A0A287VBD4 (Uncharacterized protein) in Hordeum vulgare

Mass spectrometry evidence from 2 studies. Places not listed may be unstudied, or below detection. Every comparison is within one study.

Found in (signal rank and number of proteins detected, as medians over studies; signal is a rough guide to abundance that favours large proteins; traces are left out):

root | #470 of 1900 (1 study)
shoot | #550 of 1800 (1 study)
root tip | #2500 of 3900 (1 study)